Title: Polar metabolites in mock-treated mouse RAW macrophages

RAW 264.7 mouse macrophages were treated with a mock lysate on ice, washed and cultured for 7.5 hours as the uninfected control for murine norovirus infection. They were then rinsed with ammonium acetate and snap-frozen for untargeted profiling of amino acids, nucleotides, sugar nucleotides and fatty acids.

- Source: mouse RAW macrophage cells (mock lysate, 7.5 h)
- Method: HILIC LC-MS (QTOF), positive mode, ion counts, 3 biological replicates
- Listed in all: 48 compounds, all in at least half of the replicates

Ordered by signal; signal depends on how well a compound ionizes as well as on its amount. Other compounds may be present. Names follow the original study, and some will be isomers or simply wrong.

- Taurine
- Valine
- Glutamine
- Glutathione disulfide
- Glutamic acid
- Glucose
- Phenylalanine
- UDP
- Oleic acid
- Deoxyuridine
- Aspartic acid
- Palmitic acid
- UDP-glucose
- UTP
- Stearic acid
- Threonine
- Phosphoserine
- Alanine
- UDP-N-acetylglucosamine
- Proline
- Tryptophan
- UMP
- Xanthine
- Creatine
- Lysine
- Serine
- GDP
- Methionine
- Glutathione
- Dihydroxyacetone phosphate
- Inosine
- Glucose 6-phosphate
- Adenine
- IMP
- GMP
- CMP
- Histidine
- Arginine
- N-Acetylglucosamine 1-phosphate
- Creatinine
- UDP-glucuronic acid
- Gluconic acid
- Uric acid
- Erythrose 4-phosphate
- Phosphocreatine
- Citrulline
- FAD
- Flavin mononucleotide

Taurine, valine and glutamine are the strongest signals, consistent with the large free amino acid and taurine pools of cultured macrophages. UDP-glucose and UDP-N-acetylglucosamine, the donors for glycogen and glycosylation, are prominent. Glutathione disulfide appears well above reduced glutathione, which more likely reflects oxidation during handling or differing ionization than the cells' true redox state, and signals from different compounds are not directly comparable as amounts.